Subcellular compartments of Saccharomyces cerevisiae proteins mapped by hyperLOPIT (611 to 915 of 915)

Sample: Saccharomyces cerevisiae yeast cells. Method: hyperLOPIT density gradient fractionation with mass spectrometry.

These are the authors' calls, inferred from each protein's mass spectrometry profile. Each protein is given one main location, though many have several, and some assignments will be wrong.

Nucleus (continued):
symbol	accession	name	note
MSH2	P25847	DNA mismatch repair protein MSH2	
MTR4	P47047	ATP-dependent RNA helicase DOB1	
NAN1	Q02931	NET1-associated nuclear protein 1	
NET1	P47035	Nucleolar protein NET1	
NHP6A	P11632	Non-histone chromosomal protein 6A	
NHP6B	P11633	Non-histone chromosomal protein 6B	
NIC96	P34077	Nucleoporin NIC96	
NIP7	Q08962	60S ribosome subunit biogenesis protein NIP7	
NMD2	P38798	Nonsense-mediated mRNA decay protein 2	annotated in UniProt as cytoplasm
NOC2	P39744	Nucleolar complex protein 2	
NOP1	P15646	rRNA 2'-O-methyltransferase fibrillarin	
NOP14	Q99207	Nucleolar complex protein 14	
NOP15	P53927	Ribosome biogenesis protein 15	
NOP16	P40007	Nucleolar protein 16	
NOP2	P40991	25S rRNA (cytosine(2870)-C(5))-methyltransferase	
NOP4	P37838	Nucleolar protein 4	
NOP56	Q12460	Nucleolar protein 56	
NOP7	P53261	Pescadillo homolog	
NOP9	P47077	Nucleolar protein 9	
NPL6	P32832	Chromatin structure-remodeling complex subunit RSC7	
NSA1	P53136	Ribosome biogenesis protein NSA1	
NSP1	P14907	Nucleoporin NSP1	
NSR1	P27476	Nuclear localization sequence-binding protein	
NUG1	P40010	Nuclear GTP-binding protein NUG1	
NUP116	Q02630	Nucleoporin NUP116/NSP116	
NUP133	P36161	Nucleoporin NUP133	
NUP145	P49687	Nucleoporin NUP145	
NUP57	P48837	Nucleoporin NUP57	
NUP60	P39705	Nucleoporin NUP60	
NUP82	P40368	Nucleoporin NUP82	
NUT1	P53114	Mediator of RNA polymerase II transcription subunit 5	
PAT1	P25644	Deadenylation-dependent mRNA-decapping factor PAT1	
POL1	P13382	DNA polymerase alpha catalytic subunit A	
POL12	P38121	DNA polymerase alpha subunit B	
POL2	P21951	DNA polymerase epsilon catalytic subunit A	
PRP43	P53131	Pre-mRNA-splicing factor ATP-dependent RNA helicase PRP43	
PTA1	Q01329	Pre-tRNA-processing protein PTA1	
PWP2	P25635	Periodic tryptophan protein 2	
RAD27	P26793	Flap endonuclease 1	
RAD3	P06839	General transcription and DNA repair factor IIH helicase subunit XPD/RAD3	
RCL1	Q08096	rRNA processing protein RCL1	
RIX7	Q07844	Ribosome biogenesis ATPase RIX7	
RLP7	P40693	Ribosome biogenesis protein RLP7	
RNT1	Q02555	Ribonuclease 3	
RPA135	P22138	DNA-directed RNA polymerase I subunit RPA135	
RPA190	P10964	DNA-directed RNA polymerase I subunit RPA190	
RPA34	P47006	DNA-directed RNA polymerase I subunit RPA34	
RPA43	P46669	DNA-directed RNA polymerase I subunit RPA43	
RPA49	Q01080	DNA-directed RNA polymerase I subunit RPA49	
RPC19	P28000	DNA-directed RNA polymerases I and III subunit RPAC2	
RPC37	P36121	DNA-directed RNA polymerase III subunit RPC5	
RPC40	P07703	DNA-directed RNA polymerases I and III subunit RPAC1	
RPC53	P25441	DNA-directed RNA polymerase III subunit RPC4	
RPO26	P20435	DNA-directed RNA polymerases I, II, and III subunit RPABC2	
RQT4	P36119	RQC trigger complex subunit RQT4	annotated in UniProt as cytoplasm and cytosol
RRB1	Q04225	Ribosome assembly protein RRB1	
RRP14	P36080	Ribosomal RNA-processing protein 14	
RRP15	Q06511	Ribosomal RNA-processing protein 15	
RRP17	Q04031	Ribosomal RNA-processing protein 17	
RRP3	P38712	ATP-dependent rRNA helicase RRP3	
RRP6	Q12149	Exosome complex exonuclease RRP6	
RSA4	P25382	Ribosome assembly protein 4	
RSC1	P53236	Chromatin structure-remodeling complex subunit RSC1	
RSC8	P43609	Chromatin structure-remodeling complex protein RSC8	
RSC9	Q03124	Chromatin structure-remodeling complex subunit RSC9	
SAS10	Q12136	Something about silencing protein 10	
SCC2	Q04002	Sister chromatid cohesion protein 2	
SDA1	P53313	Protein SDA1	
SGD1	Q06132	Suppressor of glycerol defect protein 1	
SIR2	P06700	NAD-dependent histone deacetylase SIR2	
SMC3	P47037	Structural maintenance of chromosomes protein 3	
SNU13	P39990	13 kDa ribonucleoprotein-associated protein	
SPB1	P25582	27S pre-rRNA (guanosine(2922)-2'-O)-methyltransferase	
SPN1	Q06505	Transcription factor SPN1	
SPT15	P13393	TATA-box-binding protein	
SPT5	P27692	Transcription elongation factor SPT5	
SPT7	P35177	SAGA complex subunit SPT7	
SQS1	P53866	Protein SQS1	
SRC1	Q03707	Inner nuclear membrane protein SRC1	
SRM1	P21827	Guanine nucleotide exchange factor SRM1	
SRP54	P20424	Signal recognition particle subunit SRP54	annotated in UniProt as cytoplasm and endoplasmic reticulum
SSD1	P24276	Protein SSD1	
STH1	P32597	Nuclear protein STH1/NPS1	
STU2	P46675	Protein STU2	
SUB1	P54000	RNA polymerase II transcriptional coactivator SUB1	
TAF12	Q03761	SAGA complex/transcription factor TFIID complex subunit TAF12	
TAF5	P38129	SAGA complex/transcription factor TFIID complex subunit TAF5	
TAF6	P53040	SAGA complex/transcription factor TFIID complex subunit TAF6	
TEF1	P02994	Elongation factor 1-alpha	annotated in UniProt as cytoplasm and cytoskeleton
TFB1	P32776	General transcription and DNA repair factor IIH subunit TFB1	
TFG1	P41895	Transcription initiation factor IIF subunit alpha	
THO1	P40040	Protein THO1	
UTP10	P42945	U3 small nucleolar RNA-associated protein 10	
UTP13	Q05946	U3 small nucleolar RNA-associated protein 13	
UTP14	Q04500	U3 small nucleolar RNA-associated protein 14	
UTP22	P53254	U3 small nucleolar RNA-associated protein 22	
UTP5	Q04177	U3 small nucleolar RNA-associated protein 5	
UTP7	P40055	U3 small nucleolar RNA-associated protein 7	
UTP8	P53276	U3 small nucleolar RNA-associated protein 8	
UTP9	P38882	U3 small nucleolar RNA-associated protein 9	
UTR1	P21373	NAD(+) kinase	
VPS51	P36116	Vacuolar protein sorting-associated protein 51	annotated in UniProt as Golgi and endosome membrane
YSH1	Q06224	Endoribonuclease YSH1	
YTA7	P40340	ATPase histone chaperone YTA7	
YTM1	Q12024	Ribosome biogenesis protein YTM1	

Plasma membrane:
gene name	accession	protein name
ATO3	Q12359	Ammonia transport outward protein 3
AXL2	P38928	Axial budding pattern protein 2
FAA1	P30624	Long-chain-fatty-acid--CoA ligase 1
FET3	P38993	Iron transport multicopper oxidase FET3
FTR1	P40088	Plasma membrane iron permease
GAS1	P22146	1,3-beta-glucanosyltransferase GAS1
GAS3	Q03655	Probable 1,3-beta-glucanosyltransferase GAS3
GAS5	Q08193	1,3-beta-glucanosyltransferase GAS5
GPA1	P08539	Guanine nucleotide-binding protein alpha-1 subunit
HXT2	P23585	High-affinity glucose transporter HXT2
HXT3	P32466	Low-affinity glucose transporter HXT3
HXT4	P32467	Low-affinity glucose transporter HXT4
NCE102	Q12207	Non-classical export protein 2
PDR12	Q02785	ATP-dependent permease PDR12
PDR5	P33302	Pleiotropic ABC efflux transporter of multiple drugs
PMA1	P05030	Plasma membrane ATPase 1
PMA2	P19657	Plasma membrane ATPase 2
PTR2	P32901	Peptide transporter PTR2
RAX1	Q08760	Bud site selection protein RAX1
RHO5	P53879	GTP-binding protein RHO5
SNQ2	P32568	Protein SNQ2
SSO2	P39926	Protein SSO2
THI7	Q05998	Thiamine transporter
YCK1	P23291	Casein kinase I homolog 1
YOR1	P53049	Oligomycin resistance ATP-dependent permease YOR1
ZRT1	P32804	Zinc-regulated transporter 1

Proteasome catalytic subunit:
gene name	accession	description
PRE1	P22141	Proteasome subunit beta type-4
PRE10	P21242	Probable proteasome subunit alpha type-7
PRE2	P30656	Proteasome subunit beta type-5
PRE3	P38624	Proteasome subunit beta type-1
PRE4	P30657	Proteasome subunit beta type-7
PRE5	P40302	Proteasome subunit alpha type-6
PRE6	P40303	Proteasome subunit alpha type-4
PRE7	P23724	Proteasome subunit beta type-6
PRE8	P23639	Proteasome subunit alpha type-2
PRE9	P23638	Proteasome subunit alpha type-3
PUP1	P25043	Proteasome subunit beta type-2
PUP2	P32379	Proteasome subunit alpha type-5
PUP3	P25451	Proteasome subunit beta type-3
SCL1	P21243	Proteasome subunit alpha type-1

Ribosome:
symbol	accession	description	note
DBP2	P24783	ATP-dependent RNA helicase DBP2	
EGD1	Q02642	Nascent polypeptide-associated complex subunit beta-1	
LSO2	Q3E772	Protein LSO2	
MAP1	Q01662	Methionine aminopeptidase 1	
NAT1	P12945	N-terminal acetyltransferase A complex subunit NAT1	
RFC5	P38251	Replication factor C subunit 5	annotated in UniProt as nucleus
RLI1	Q03195	Translation initiation factor RLI1	
RPL10	P41805	Large ribosomal subunit protein uL16	
RPL11A	P0C0W9	Large ribosomal subunit protein uL5A	
RPL12A	P0CX53	Large ribosomal subunit protein uL11A	
RPL14A	P36105	Large ribosomal subunit protein eL14A	
RPL14B	P38754	Large ribosomal subunit protein eL14B	
RPL15A	P05748	Large ribosomal subunit protein eL15A	
RPL15B	P54780	Large ribosomal subunit protein eL15B	
RPL16A	P26784	Large ribosomal subunit protein uL13A	
RPL16B	P26785	Large ribosomal subunit protein uL13B	
RPL17A	P05740	Large ribosomal subunit protein uL22A	
RPL18A	P0CX49	Large ribosomal subunit protein eL18A	
RPL19A	P0CX82	Large ribosomal subunit protein eL19A	
RPL1A	P0CX43	Large ribosomal subunit protein uL1A	
RPL20A	P0CX23	Large ribosomal subunit protein eL20A	
RPL21A	Q02753	Large ribosomal subunit protein eL21A	
RPL22A	P05749	Large ribosomal subunit protein eL22A	
RPL23A	P0CX41	Large ribosomal subunit protein uL14A	
RPL24A	P04449	Large ribosomal subunit protein eL24A	
RPL24B	P24000	Large ribosomal subunit protein eL24B	
RPL25	P04456	Large ribosomal subunit protein uL23	
RPL26A	P05743	Large ribosomal subunit protein uL24A	
RPL26B	P53221	Large ribosomal subunit protein uL24B	
RPL27A	P0C2H6	Large ribosomal subunit protein eL27A	
RPL28	P02406	Large ribosomal subunit protein uL15	
RPL29	P05747	Large ribosomal subunit protein eL29	
RPL2A	P0CX45	Large ribosomal subunit protein uL2A	
RPL3	P14126	Large ribosomal subunit protein uL3	
RPL30	P14120	Large ribosomal subunit protein eL30	
RPL32	P38061	Large ribosomal subunit protein eL32	
RPL33A	P05744	Large ribosomal subunit protein eL33A	
RPL33B	P41056	Large ribosomal subunit protein eL33B	
RPL34B	P40525	Large ribosomal subunit protein eL34B	
RPL35A	P0CX84	Large ribosomal subunit protein uL29A	
RPL36B	O14455	Large ribosomal subunit protein eL36B	
RPL37A	P49166	Large ribosomal subunit protein eL37A	
RPL37B	P51402	Large ribosomal subunit protein eL37B	
RPL38	P49167	Large ribosomal subunit protein eL38	
RPL42A	P0CX27	Large ribosomal subunit protein eL42A	
RPL43A	P0CX25	Large ribosomal subunit protein eL43A	
RPL4A	P10664	Large ribosomal subunit protein uL4A	
RPL5	P26321	Large ribosomal subunit protein uL18	
RPL6A	Q02326	Large ribosomal subunit protein eL6A	
RPL6B	P05739	Large ribosomal subunit protein eL6B	
RPL8A	P17076	Large ribosomal subunit protein eL8A	
RPL8B	P29453	Large ribosomal subunit protein eL8B	
RPL9A	P05738	Large ribosomal subunit protein uL6A	
RPL9B	P51401	Large ribosomal subunit protein uL6B	
RPP0	P05317	Large ribosomal subunit protein uL10	
RPP1A	P05318	Large ribosomal subunit protein P1A	
RPP1B	P10622	Large ribosomal subunit protein P1B	
RPP2A	P05319	Large ribosomal subunit protein P2A	
RPP2B	P02400	Large ribosomal subunit protein P2B	
RPS10B	P46784	Small ribosomal subunit protein eS10B	
RPS11A	P0CX47	Small ribosomal subunit protein uS17A	
RPS12	P48589	Small ribosomal subunit protein eS12	
RPS13	P05756	Small ribosomal subunit protein uS15	
RPS15	Q01855	Small ribosomal subunit protein uS19	
RPS16A	P0CX51	Small ribosomal subunit protein uS9A	
RPS17A	P02407	Small ribosomal subunit protein eS17A	
RPS18A	P0CX55	Small ribosomal subunit protein uS13A	
RPS19A	P07280	Small ribosomal subunit protein eS19A	
RPS1A	P33442	Small ribosomal subunit protein eS1A	
RPS1B	P23248	Small ribosomal subunit protein eS1B	
RPS2	P25443	Small ribosomal subunit protein uS5	
RPS20	P38701	Small ribosomal subunit protein uS10	
RPS22A	P0C0W1	Small ribosomal subunit protein uS8A	
RPS23A	P0CX29	Small ribosomal subunit protein uS12A	
RPS24A	P0CX31	Small ribosomal subunit protein eS24A	
RPS25B	P0C0T4	Small ribosomal subunit protein eS25B	
RPS26A	P39938	Small ribosomal subunit protein eS26A	
RPS26B	P39939	Small ribosomal subunit protein eS26B	
RPS27A	P35997	Small ribosomal subunit protein eS27A	
RPS28B	P0C0X0	Small ribosomal subunit protein eS28B	
RPS29A	P41057	Small ribosomal subunit protein uS14A	
RPS29B	P41058	Small ribosomal subunit protein uS14B	
RPS3	P05750	Small ribosomal subunit protein uS3	
RPS30A	P0CX33	Small ribosomal subunit protein eS30A	
RPS31	P05759	Ubiquitin-ribosomal protein eS31 fusion protein	
RPS4A	P0CX35	Small ribosomal subunit protein eS4A	
RPS5	P26783	Small ribosomal subunit protein uS7	
RPS6A	P0CX37	Small ribosomal subunit protein eS6A	
RPS7A	P26786	Small ribosomal subunit protein eS7A	
RPS7B	P48164	Small ribosomal subunit protein eS7B	
RPS8A	P0CX39	Small ribosomal subunit protein eS8A	
STM1	P39015	Suppressor protein STM1	
XRN1	P22147	5'-3' exoribonuclease 1	
ZUO1	P32527	Zuotin	

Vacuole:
gene name	protein id	name	note
ADP1	P25371	Probable ATP-dependent permease	annotated in UniProt as endoplasmic reticulum
AMS1	P22855	Alpha-mannosidase	
AST1	P35183	Protein AST1	
AVT3	P36062	Vacuolar amino acid transporter 3	
AVT6	P40074	Vacuolar amino acid transporter 6	
BPT1	P14772	Bile pigment transporter 1	
CCC1	P47818	Protein CCC1	
COT1	P32798	Vacuolar zinc transporter COT1	
CSC1	Q06538	Calcium permeable stress-gated cation channel 1	
DAP2	P18962	Dipeptidyl aminopeptidase B	
FET5	P43561	Iron transport multicopper oxidase FET5	annotated in UniProt as cell membrane
FMP42	Q04991	Protein FMP42	
FOL2	P51601	GTP cyclohydrolase 1	
FRA1	Q07825	Putative Xaa-Pro aminopeptidase FRA1	annotated in UniProt as cytoplasm
FTH1	P38310	Iron transporter FTH1	
IVY1	Q04934	Protein IVY1	
KOG1	P38873	Target of rapamycin complex 1 subunit KOG1	
LST8	P41318	Target of rapamycin complex subunit LST8	
MEH1	Q02205	Protein MEH1	
NCR1	Q12200	NPC intracellular sterol transporter 1-related protein 1	
NYV1	Q12255	Vacuolar v-SNARE NYV1	
PEP5	P12868	E3 ubiquitin-protein ligase PEP5	
PFF1	P38244	Vacuolar membrane protease	
PHO8	P11491	Repressible alkaline phosphatase	
PHO91	P27514	Low-affinity phosphate transporter PHO91	
PMC1	P38929	Calcium-transporting ATPase 2	
RMD1	Q03441	Sporulation protein RMD1	annotated in UniProt as cytoplasm
RTC5	Q12108	Restriction of telomere capping protein 5	annotated in UniProt as cytoplasm
SEA4	P38164	SEH-associated protein 4	
SLM4	P38247	Protein SLM4	
SMF3	Q12078	Iron transporter SMF3	
SYG1	P40528	Protein SYG1	annotated in UniProt as cell membrane
TOR1	P35169	Serine/threonine-protein kinase TOR1	
VAC8	P39968	Vacuolar protein 8	
VAM6	Q07468	Vacuolar morphogenesis protein 6	
VBA1	Q04301	Vacuolar basic amino acid transporter 1	
VBA4	Q04602	Vacuolar basic amino acid transporter 4	
VCX1	Q99385	Vacuolar calcium ion transporter	
VHC1	P38329	Vacuolar cation-chloride cotransporter 1	
VMA16	P23968	V-type proton ATPase subunit c''	
VMA3	P25515	V-type proton ATPase subunit c	
VMA6	P32366	V-type proton ATPase subunit d	
VPH1	P32563	V-type proton ATPase subunit a, vacuolar isoform	
VPS15	P22219	Serine/threonine-protein kinase VPS15	
VPS16	Q03308	Vacuolar protein sorting-associated protein 16	
VPS34	P22543	Phosphatidylinositol 3-kinase VPS34	
VPS41	P38959	Vacuolar protein sorting-associated protein 41	
VPS62	P53285	Vacuolar protein sorting-associated protein 62	
VTC1	P40046	Vacuolar transporter chaperone complex subunit 1	
VTC3	Q02725	Vacuolar transporter chaperone 3 complex subunit 3	
VTC4	P47075	Vacuolar transporter chaperone complex subunit 4	
YBR241C	P38142	Probable metabolite transport protein YBR241C	
YBT1	P32386	ATP-dependent bile acid permease	
YCF1	P39109	Metal resistance protein YCF1	
YCK3	P39962	Casein kinase I homolog 3	
YGL114W	P53134	Putative oligopeptide transporter YGL114W	
YGR266W	P53326	Uncharacterized protein YGR266W	
YJR124C	P47159	Uncharacterized membrane protein YJR124C	
YLR001C	Q07895	FAS1 domain-containing protein YLR001C	
YML018C	Q03730	Uncharacterized vacuolar membrane protein YML018C	
YMR160W	Q03823	Uncharacterized protein YMR160W	
YNL115C	P53925	Uncharacterized vacuolar membrane protein YNL115C	
YPK9	Q12697	Vacuolar cation-transporting ATPase YPK9	
YPQ1	Q12010	Vacuolar lysine transporter YPQ1	
YRO2	P38079	Protein YRO2	
YVC1	Q12324	Calcium channel YVC1	